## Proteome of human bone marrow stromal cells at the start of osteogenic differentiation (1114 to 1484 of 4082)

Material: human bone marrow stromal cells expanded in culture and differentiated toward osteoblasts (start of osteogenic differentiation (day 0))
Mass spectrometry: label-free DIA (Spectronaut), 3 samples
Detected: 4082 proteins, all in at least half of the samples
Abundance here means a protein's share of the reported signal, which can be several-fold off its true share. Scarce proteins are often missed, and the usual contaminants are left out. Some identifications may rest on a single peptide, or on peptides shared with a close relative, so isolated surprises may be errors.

| gene name | protein | abundance (ppm) |
| --- | --- | --- |
| CDV3 | Protein CDV3 homolog | 120 |
| PSMB3 | Proteasome subunit beta type-3 | 120 |
| PSMB7 | Proteasome subunit beta type-7 | 120 |
| IST1 | IST1 homolog | 120 |
| MYG1 | MYG1 exonuclease | 120 |
| UFD1 | Ubiquitin recognition factor in ER-associated degradation protein 1 | 120 |
| CAPRIN1 | Caprin-1 | 120 |
| TRAPPC3 | Trafficking protein particle complex subunit 3 | 120 |
| IDH3A | Isocitrate dehydrogenase [NAD] subunit alpha, mitochondrial | 120 |
| SDHA | Succinate dehydrogenase [ubiquinone] flavoprotein subunit, mitochondrial | 120 |
| SPART | Spartin | 120 |
| SELENBP1 | Methanethiol oxidase | 120 |
| DHRS7 | Dehydrogenase/reductase SDR family member 7 | 120 |
| ENAH | Protein enabled homolog | 120 |
| ACOT9 | Acyl-coenzyme A thioesterase 9, mitochondrial | 120 |
| RAB23 | Ras-related protein Rab-23 | 120 |
| EIF5B | Eukaryotic translation initiation factor 5B | 120 |
| GPD2 | Glycerol-3-phosphate dehydrogenase, mitochondrial | 120 |
| NMT1 | Glycylpeptide N-tetradecanoyltransferase 1 | 120 |
| RPL32 | Large ribosomal subunit protein eL32 | 120 |
| DYNC1LI1 | Cytoplasmic dynein 1 light intermediate chain 1 | 120 |
| RCC1 | Regulator of chromosome condensation | 110 |
| TARDBP | TAR DNA-binding protein 43 | 110 |
| SPARC | SPARC | 110 |
| PAFAH1B1 | Platelet-activating factor acetylhydrolase IB subunit beta | 110 |
| SUCLG1 | Succinate--CoA ligase [ADP/GDP-forming] subunit alpha, mitochondrial | 110 |
| DNPH1 | 5-hydroxymethyl-dUMP N-hydrolase | 110 |
| PMPCB | Mitochondrial-processing peptidase subunit beta | 110 |
| ADK | Adenosine kinase | 110 |
| COX4I1 | Cytochrome c oxidase subunit 4 isoform 1, mitochondrial | 110 |
| DRG1 | Developmentally-regulated GTP-binding protein 1 | 110 |
| WASHC5 | WASH complex subunit 5 | 110 |
| ARMC9 | LisH domain-containing protein ARMC9 | 110 |
| SRP72 | Signal recognition particle subunit SRP72 | 110 |
| COPS3 | COP9 signalosome complex subunit 3 | 110 |
| NOP56 | Nucleolar protein 56 | 110 |
| PPT1 | Palmitoyl-protein thioesterase 1 | 110 |
| SLC25A24 | Mitochondrial adenyl nucleotide antiporter SLC25A24 | 110 |
| SKIC3 | Superkiller complex protein 3 | 110 |
| EPHA2 | Ephrin type-A receptor 2 | 110 |
| RCC2 | Protein RCC2 | 110 |
| GPS1 | COP9 signalosome complex subunit 1 | 110 |
| RAB18 | Ras-related protein Rab-18 | 110 |
| TRIM25 | E3 ubiquitin/ISG15 ligase TRIM25 | 110 |
| MTHFD1L | Monofunctional C1-tetrahydrofolate synthase, mitochondrial | 110 |
| DHCR7 | 7-dehydrocholesterol reductase | 110 |
| HP1BP3 | Heterochromatin protein 1-binding protein 3 | 110 |
| RELA | Transcription factor p65 | 110 |
| CNP | 2',3'-cyclic-nucleotide 3'-phosphodiesterase | 110 |
| CYC1 | Cytochrome c1, heme protein, mitochondrial | 110 |
| SF1 | Splicing factor 1 | 110 |
| SDHB | Succinate dehydrogenase [ubiquinone] iron-sulfur subunit, mitochondrial | 110 |
| RPS27L | Ribosomal protein eS27-like | 110 |
| BROX | BRO1 domain-containing protein BROX | 110 |
| GMPPA | Mannose-1-phosphate guanylyltransferase regulatory subunit alpha | 110 |
| TXNDC12 | Thioredoxin domain-containing protein 12 | 110 |
| RTCA | RNA 3'-terminal phosphate cyclase | 110 |
| IMPA1 | Inositol monophosphatase 1 | 110 |
| COPS5 | COP9 signalosome complex subunit 5 | 110 |
| ZFPL1 | Zinc finger protein-like 1 | 110 |
| BRIX1 | Ribosome biogenesis protein BRX1 homolog | 110 |
| ECHS1 | Enoyl-CoA hydratase, mitochondrial | 110 |
| TWF2 | Twinfilin-2 | 110 |
| EIF2AK2 | Interferon-induced, double-stranded RNA-activated protein kinase | 110 |
| PFKM | ATP-dependent 6-phosphofructokinase, muscle type | 110 |
| MAP2K1 | Dual specificity mitogen-activated protein kinase kinase 1 | 110 |
| CD63 | CD63 antigen | 110 |
| BAK1 | Bcl-2 homologous antagonist/killer | 110 |
| PITRM1 | Presequence protease, mitochondrial | 110 |
| SUCLA2 | Succinate--CoA ligase [ADP-forming] subunit beta, mitochondrial | 110 |
| OGA | Protein O-GlcNAcase | 110 |
| ADSL | Adenylosuccinate lyase | 110 |
| HERC4 | Probable E3 ubiquitin-protein ligase HERC4 | 110 |
| PARP4 | Protein mono-ADP-ribosyltransferase PARP4 | 110 |
| BLMH | Bleomycin hydrolase | 110 |
| FAU | Ubiquitin-like FUBI-ribosomal protein eS30 fusion protein | 110 |
| BAG6 | Large proline-rich protein BAG6 | 110 |
| TRA2A | Transformer-2 protein homolog alpha | 110 |
| U2AF1 | Splicing factor U2AF 35 kDa subunit | 110 |
| PELP1 | Proline-, glutamic acid- and leucine-rich protein 1 | 110 |
| RRAGA | Ras-related GTP-binding protein A | 110 |
| UAP1L1 | UDP-N-acetylhexosamine pyrophosphorylase-like protein 1 | 110 |
| RPL36AL | Ribosomal protein eL42-like | 110 |
| EI24 | Etoposide-induced protein 2.4 homolog | 110 |
| LAMB1 | Laminin subunit beta-1 | 110 |
| CSK | Tyrosine-protein kinase CSK | 110 |
| RPS17 | Small ribosomal subunit protein eS17 | 110 |
| EIF3M | Eukaryotic translation initiation factor 3 subunit M | 110 |
| SRSF2/SRSF8 | Serine/arginine-rich splicing factor 2 | 110 |
| SF3A3 | Splicing factor 3A subunit 3 | 110 |
| RO60 | RNA-binding protein RO60 | 110 |
| TOMM70 | Mitochondrial import receptor subunit TOM70 | 110 |
| TOR1AIP1 | Torsin-1A-interacting protein 1 | 110 |
| HSD17B12 | Very-long-chain 3-oxoacyl-CoA reductase | 110 |
| GRHPR | Glyoxylate reductase/hydroxypyruvate reductase | 110 |
| PTK7 | Inactive tyrosine-protein kinase 7 | 110 |
| TICAM2/TMED7 | TIR domain-containing adapter molecule 2 | 110 |
| FKBP11 | Peptidyl-prolyl cis-trans isomerase FKBP11 | 110 |
| VPS26A | Vacuolar protein sorting-associated protein 26A | 110 |
| DPP9 | Dipeptidyl peptidase 9 | 110 |
| CC2D1B | Coiled-coil and C2 domain-containing protein 1B | 110 |
| HMGCS1 | Hydroxymethylglutaryl-CoA synthase, cytoplasmic | 100 |
| FAM98A | Protein FAM98A | 100 |
| CAP2 | Adenylyl cyclase-associated protein 2 | 100 |
| SEC11A | Signal peptidase complex catalytic subunit SEC11A | 100 |
| MCM3 | DNA replication licensing factor MCM3 | 100 |
| DNAJC10 | DnaJ homolog subfamily C member 10 | 100 |
| FDPS | Farnesyl pyrophosphate synthase | 100 |
| SRI | Sorcin | 100 |
| TOM1 | Target of Myb1 membrane trafficking protein | 100 |
| MLH1 | DNA mismatch repair protein Mlh1 | 100 |
| EMP3 | Epithelial membrane protein 3 | 100 |
| SRSF11 | Serine/arginine-rich splicing factor 11 | 100 |
| AIP | AH receptor-interacting protein | 100 |
| TMEM214 | Transmembrane protein 214 | 100 |
| LUM | Lumican | 100 |
| GGCX | Vitamin K-dependent gamma-carboxylase | 100 |
| EIF5A | Eukaryotic translation initiation factor 5A-1 | 100 |
| RAB3B | Ras-related protein Rab-3B | 100 |
| BCAP31 | B-cell receptor-associated protein 31 | 100 |
| SNTB1 | Beta-1-syntrophin | 100 |
| CPQ | Carboxypeptidase Q | 100 |
| CARHSP1 | Calcium-regulated heat-stable protein 1 | 100 |
| DNAJC13 | DnaJ homolog subfamily C member 13 | 100 |
| AGL | Glycogen debranching enzyme | 100 |
| PLP2 | Proteolipid protein 2 | 100 |
| MYO1D | Unconventional myosin-Id | 100 |
| SOD1 | Superoxide dismutase [Cu-Zn] | 100 |
| PSPC1 | Paraspeckle component 1 | 100 |
| GTF2I | General transcription factor II-I | 100 |
| PSMB5 | Proteasome subunit beta type-5 | 100 |
| VPS4B | Vacuolar protein sorting-associated protein 4B | 100 |
| FLOT1 | Flotillin-1 | 100 |
| SAFB | Scaffold attachment factor B1 | 100 |
| DDX42 | ATP-dependent RNA helicase DDX42 | 100 |
| PDGFRA | Platelet-derived growth factor receptor alpha | 100 |
| RBM39 | RNA-binding protein 39 | 100 |
| PC | Pyruvate carboxylase, mitochondrial | 100 |
| GYS1 | Glycogen [starch] synthase, muscle | 100 |
| SEC61B | Protein transport protein Sec61 subunit beta | 100 |
| ATXN3 | ubiquitinyl hydrolase 1 | 100 |
| ETFA | Electron transfer flavoprotein subunit alpha, mitochondrial | 100 |
| PTGIS | Prostacyclin synthase | 100 |
| ANP32A | Acidic leucine-rich nuclear phosphoprotein 32 family member A | 100 |
| SUMO2 | Small ubiquitin-related modifier 2 | 100 |
| RBM4B/RBM4 | RNA-binding protein 4B | 100 |
| SFXN3 | Sideroflexin-3 | 100 |
| RRAS | Ras-related protein R-Ras | 100 |
| COPE | Coatomer subunit epsilon | 100 |
| ATP6V1B2 | V-type proton ATPase subunit B, brain isoform | 100 |
| MBOAT7 | Membrane-bound acylglycerophosphatidylinositol O-acyltransferase MBOAT7 | 100 |
| PPP1R13L | RelA-associated inhibitor | 100 |
| CES1 | Liver carboxylesterase 1 | 100 |
| HLA-A | HLA class I histocompatibility antigen, A alpha chain | 100 |
| ENDOD1 | Endonuclease domain-containing 1 protein | 99 |
| FBN1 | Fibrillin-1 | 99 |
| TOR1AIP2 | Torsin-1A-interacting protein 2 | 99 |
| SUCLG2 | Succinate--CoA ligase [GDP-forming] subunit beta, mitochondrial | 99 |
| TRA2B | Transformer-2 protein homolog beta | 99 |
| LAMB2 | Laminin subunit beta-2 | 99 |
| VBP1 | Prefoldin subunit 3 | 99 |
| PARP1 | Poly [ADP-ribose] polymerase 1 | 99 |
| NUMA1 | Nuclear mitotic apparatus protein 1 | 99 |
| ADAM10 | Disintegrin and metalloproteinase domain-containing protein 10 | 98 |
| ABI1 | Abl interactor 1 | 98 |
| ELMO2 | Engulfment and cell motility protein 2 | 98 |
| SLC25A11 | Mitochondrial 2-oxoglutarate/malate carrier protein | 98 |
| ALYREF | THO complex subunit 4 | 98 |
| OSBP | Oxysterol-binding protein 1 | 98 |
| ABHD14B | Putative protein-lysine deacylase ABHD14B | 98 |
| MYO6 | Unconventional myosin-VI | 98 |
| TOP1 | DNA topoisomerase 1 | 98 |
| ARMCX3 | Armadillo repeat-containing X-linked protein 3 | 98 |
| DAD1 | Dolichyl-diphosphooligosaccharide--protein glycosyltransferase subunit DAD1 | 97 |
| PTGR1 | Prostaglandin reductase 1 | 97 |
| CPSF1 | Cleavage and polyadenylation specificity factor subunit 1 | 97 |
| LPP | Lipoma-preferred partner | 97 |
| CACYBP | Calcyclin-binding protein | 97 |
| SRSF3 | Serine/arginine-rich splicing factor 3 | 97 |
| FUCA1 | Tissue alpha-L-fucosidase | 97 |
| ATP1B3 | Sodium/potassium-transporting ATPase subunit beta-3 | 97 |
| MTHFD2 | Bifunctional methylenetetrahydrofolate dehydrogenase/cyclohydrolase, mitochondrial | 97 |
| PTPN11 | Tyrosine-protein phosphatase non-receptor type 11 | 97 |
| PRPF40A | Pre-mRNA-processing factor 40 homolog A | 97 |
| NASP | Nuclear autoantigenic sperm protein | 97 |
| LNPEP | Leucyl-cystinyl aminopeptidase | 97 |
| SEC23IP | SEC23-interacting protein | 96 |
| ERLIN1 | Erlin-1 | 96 |
| ACAD9 | Complex I assembly factor ACAD9, mitochondrial | 96 |
| EIF4E | Eukaryotic translation initiation factor 4E | 96 |
| ETHE1 | Persulfide dioxygenase ETHE1, mitochondrial | 96 |
| DBNL | Drebrin-like protein | 95 |
| DCN | Decorin | 95 |
| CERCAM | Inactive glycosyltransferase 25 family member 3 | 95 |
| SPCS3 | Signal peptidase complex subunit 3 | 95 |
| CPSF6 | Cleavage and polyadenylation specificity factor subunit 6 | 95 |
| AP1M1 | AP-1 complex subunit mu-1 | 95 |
| MAGT1 | Dolichyl-diphosphooligosaccharide--protein glycosyltransferase subunit MAGT1 | 95 |
| NDRG3 | Protein NDRG3 | 95 |
| PDLIM1 | PDZ and LIM domain protein 1 | 95 |
| WDR77 | Methylosome protein WDR77 | 95 |
| ACOT1 | Acyl-coenzyme A thioesterase 1 | 95 |
| NEBL | Nebulette | 95 |
| BASP1 | Brain acid soluble protein 1 | 95 |
| EMC1 | ER membrane protein complex subunit 1 | 95 |
| NEK7 | Serine/threonine-protein kinase Nek7 | 95 |
| AKR7A2 | Aflatoxin B1 aldehyde reductase member 2 | 94 |
| HSPBP1 | Hsp70-binding protein 1 | 94 |
| POLR2B | DNA-directed RNA polymerase II subunit RPB2 | 94 |
| MAPK14 | Mitogen-activated protein kinase 14 | 94 |
| RBM14 | RNA-binding protein 14 | 94 |
| HNRNPUL1 | Heterogeneous nuclear ribonucleoprotein U-like protein 1 | 94 |
| CCDC6 | Coiled-coil domain-containing protein 6 | 94 |
| AKAP12 | A-kinase anchor protein 12 | 94 |
| MBNL1 | Muscleblind-like protein 1 | 94 |
| EIF4A3 | Eukaryotic initiation factor 4A-III | 94 |
| RPS21 | Small ribosomal subunit protein eS21 | 93 |
| SNRPD3 | Small nuclear ribonucleoprotein Sm D3 | 93 |
| STXBP3 | Syntaxin-binding protein 3 | 93 |
| PPP1R18 | Phostensin | 93 |
| IPO9 | Importin-9 | 93 |
| BPNT1 | 3'(2'),5'-bisphosphate nucleotidase 1 | 93 |
| SH3GLB1 | Endophilin-B1 | 93 |
| CD109 | CD109 antigen | 93 |
| GOLT1B | Vesicle transport protein GOT1B | 93 |
| PXDN | Peroxidasin homolog | 93 |
| VTA1 | Vacuolar protein sorting-associated protein VTA1 homolog | 93 |
| TUSC3 | Dolichyl-diphosphooligosaccharide--protein glycosyltransferase subunit TUSC3 | 93 |
| CCDC47 | PAT complex subunit CCDC47 | 93 |
| OCIAD1 | OCIA domain-containing protein 1 | 93 |
| OSTC | Oligosaccharyltransferase complex subunit OSTC | 93 |
| TIAL1 | Nucleolysin TIAR | 92 |
| HINT1 | Adenosine 5'-monophosphoramidase HINT1 | 92 |
| PRRC2C | Protein PRRC2C | 92 |
| SEPTIN10 | Septin-10 | 92 |
| ACBD3 | Golgi resident protein GCP60 | 92 |
| LEMD2 | LEM domain-containing protein 2 | 92 |
| FRMD8 | FERM domain-containing protein 8 | 92 |
| WDR18 | WD repeat-containing protein 18 | 92 |
| CTNNA2 | Catenin alpha-2 | 92 |
| INF2 | Inverted formin-2 | 92 |
| DNAJB11 | DnaJ homolog subfamily B member 11 | 92 |
| DDX3Y | ATP-dependent RNA helicase DDX3Y | 92 |
| FKBP8 | Peptidyl-prolyl cis-trans isomerase FKBP8 | 92 |
| PWP1 | Periodic tryptophan protein 1 homolog | 92 |
| SLC44A2 | Choline transporter-like protein 2 | 91 |
| TJP1 | Tight junction protein 1 | 91 |
| EIF2B3 | Translation initiation factor eIF2B subunit gamma | 91 |
| CARM1 | Histone-arginine methyltransferase CARM1 | 91 |
| CPPED1 | Serine/threonine-protein phosphatase CPPED1 | 91 |
| MCM2 | DNA replication licensing factor MCM2 | 90 |
| MON2 | Protein MON2 homolog | 90 |
| NEU1 | Sialidase-1 | 90 |
| RRAS2 | Ras-related protein R-Ras2 | 90 |
| DPP7 | Dipeptidyl peptidase 2 | 90 |
| PAFAH1B3 | Platelet-activating factor acetylhydrolase IB subunit alpha1 | 90 |
| FSTL1 | Follistatin-related protein 1 | 90 |
| MTA2 | Metastasis-associated protein MTA2 | 90 |
| PSPH | Phosphoserine phosphatase | 90 |
| CD99 | CD99 antigen | 90 |
| FAM120A | Constitutive coactivator of PPAR-gamma-like protein 1 | 90 |
| FAH | Fumarylacetoacetase | 90 |
| PTPN1 | Tyrosine-protein phosphatase non-receptor type 1 | 90 |
| PAIP1 | Polyadenylate-binding protein-interacting protein 1 | 89 |
| DCTN3 | Dynactin subunit 3 | 89 |
| RAB21 | Ras-related protein Rab-21 | 89 |
| MFSD1 | Lysosomal dipeptide transporter MFSD1 | 89 |
| FNTA | Protein farnesyltransferase/geranylgeranyltransferase type-1 subunit alpha | 89 |
| MCM5 | DNA replication licensing factor MCM5 | 89 |
| TMED10 | Transmembrane emp24 domain-containing protein 10 | 89 |
| COMT | Catechol O-methyltransferase | 89 |
| HK2 | Hexokinase-2 | 89 |
| NUBP1 | Cytosolic Fe-S cluster assembly factor NUBP1 | 89 |
| SCRN1 | Secernin-1 | 89 |
| MPST | 3-mercaptopyruvate sulfurtransferase | 88 |
| YBX1 | Y-box-binding protein 1 | 88 |
| EML4 | Echinoderm microtubule-associated protein-like 4 | 88 |
| STXBP1 | Syntaxin-binding protein 1 | 88 |
| PBXIP1 | Pre-B-cell leukemia transcription factor-interacting protein 1 | 88 |
| DNASE2 | Deoxyribonuclease-2-alpha | 88 |
| TWF1 | Twinfilin-1 | 88 |
| CRYAB | Alpha-crystallin B chain | 88 |
| SNX2 | Sorting nexin-2 | 88 |
| NECAP2 | Adaptin ear-binding coat-associated protein 2 | 88 |
| STING1 | Stimulator of interferon genes protein | 88 |
| HSPE1 | 10 kDa heat shock protein, mitochondrial | 88 |
| RAB32 | Ras-related protein Rab-32 | 88 |
| PSMB4 | Proteasome subunit beta type-4 | 87 |
| IARS2 | Isoleucine--tRNA ligase, mitochondrial | 87 |
| PPP2R5D | Serine/threonine-protein phosphatase 2A 56 kDa regulatory subunit delta isoform | 87 |
| CUL5 | Cullin-5 | 87 |
| QDPR | Dihydropteridine reductase | 87 |
| BAG2 | BAG family molecular chaperone regulator 2 | 87 |
| CDK5RAP3 | CDK5 regulatory subunit-associated protein 3 | 87 |
| SNRPD2 | Small nuclear ribonucleoprotein Sm D2 | 86 |
| TMEM106B | Transmembrane protein 106B | 86 |
| HSPA14 | Heat shock 70 kDa protein 14 | 86 |
| RPS29 | Small ribosomal subunit protein uS14 | 86 |
| TOP2B | DNA topoisomerase 2-beta | 86 |
| SURF4 | Surfeit locus protein 4 | 86 |
| KRT19 | Keratin, type I cytoskeletal 19 | 86 |
| LSG1 | Large subunit GTPase 1 homolog | 86 |
| TXLNA | Alpha-taxilin | 86 |
| GOLGA2 | Golgin subfamily A member 2 | 86 |
| TAF15 | TATA-binding protein-associated factor 2N | 86 |
| STEAP3 | Metalloreductase STEAP3 | 86 |
| PRPF19 | Pre-mRNA-processing factor 19 | 86 |
| ANKFY1 | Rabankyrin-5 | 86 |
| SDF4 | 45 kDa calcium-binding protein | 86 |
| FNDC3B | Fibronectin type III domain-containing protein 3B | 86 |
| ALDH2 | Aldehyde dehydrogenase, mitochondrial | 85 |
| STX12 | Syntaxin-12 | 85 |
| UNC45A | Protein unc-45 homolog A | 85 |
| ERBIN | Erbin | 85 |
| HSD17B10 | 3-hydroxyacyl-CoA dehydrogenase type-2 | 85 |
| NTMT1 | N-terminal Xaa-Pro-Lys N-methyltransferase 1 | 85 |
| ADD3 | Gamma-adducin | 85 |
| CTBP1 | C-terminal-binding protein 1 | 85 |
| DCTN4 | Dynactin subunit 4 | 85 |
| NPLOC4 | Nuclear protein localization protein 4 homolog | 85 |
| CACNA2D1 | Voltage-dependent calcium channel subunit alpha-2/delta-1 | 85 |
| QKI | KH domain-containing RNA-binding protein QKI | 85 |
| TPBG | Trophoblast glycoprotein | 85 |
| NFIX | Nuclear factor 1 X-type | 85 |
| EHD4 | EH domain-containing protein 4 | 85 |
| HSPG2 | Basement membrane-specific heparan sulfate proteoglycan core protein | 85 |
| STRN3 | Striatin-3 | 84 |
| TRIP6 | Thyroid receptor-interacting protein 6 | 84 |
| NDUFA13 | NADH dehydrogenase [ubiquinone] 1 alpha subcomplex subunit 13 | 84 |
| PLCD1 | 1-phosphatidylinositol 4,5-bisphosphate phosphodiesterase delta-1 | 84 |
| C1QBP | Complement component 1 Q subcomponent-binding protein, mitochondrial | 84 |
| MYBBP1A | Myb-binding protein 1A | 84 |
| HLA-B | HLA class I histocompatibility antigen, B alpha chain | 84 |
| AIDA | Axin interactor, dorsalization-associated protein | 84 |
| SLC30A7 | Zinc transporter 7 | 84 |
| PMVK | Phosphomevalonate kinase | 84 |
| SRRT | Serrate RNA effector molecule homolog | 84 |
| DRG2 | Developmentally-regulated GTP-binding protein 2 | 84 |
| HCFC1 | Host cell factor 1 | 84 |
| LIMS1 | LIM and senescent cell antigen-like-containing domain protein 1 | 84 |
| VPS35L | VPS35 endosomal protein-sorting factor-like | 83 |
| DLG1 | Disks large homolog 1 | 83 |
| PEX14 | Peroxisomal membrane protein PEX14 | 83 |
| SRSF1 | Serine/arginine-rich splicing factor 1 | 83 |
| UBXN1 | UBX domain-containing protein 1 | 83 |
| DDT | D-dopachrome decarboxylase | 83 |
| CD2AP | CD2-associated protein | 83 |
| EPS15L1 | Epidermal growth factor receptor substrate 15-like 1 | 83 |
| NDRG1 | Protein NDRG1 | 83 |
| A1BG | Alpha-1B-glycoprotein | 83 |
| NSFL1C | NSFL1 cofactor p47 | 83 |
| LMF2 | Lipase maturation factor 2 | 82 |
| SUB1 | Activated RNA polymerase II transcriptional coactivator p15 | 82 |
| CAT | Catalase | 82 |
| YIPF4 | Protein YIPF4 | 82 |
| CYBRD1 | Plasma membrane ascorbate-dependent reductase CYBRD1 | 82 |
| CNOT1 | CCR4-NOT transcription complex subunit 1 | 82 |
| ERLEC1 | Endoplasmic reticulum lectin 1 | 82 |
| NME1 | Nucleoside diphosphate kinase A | 82 |
| SYVN1 | E3 ubiquitin-protein ligase synoviolin | 82 |
| CD248 | Endosialin | 82 |
| STK24 | Serine/threonine-protein kinase 24 | 81 |
| USP10 | Ubiquitin carboxyl-terminal hydrolase 10 | 81 |
| PLSCR3 | Phospholipid scramblase 3 | 81 |
| PSMD9 | 26S proteasome non-ATPase regulatory subunit 9 | 81 |
| MRPL4 | Large ribosomal subunit protein uL4m | 81 |
| DHCR24 | Delta(24)-sterol reductase | 81 |
| AKT1 | RAC-alpha serine/threonine-protein kinase | 81 |
| DEK | Protein DEK | 81 |
| PROCR | Endothelial protein C receptor | 81 |
| ATP6AP1 | V-type proton ATPase subunit S1 | 81 |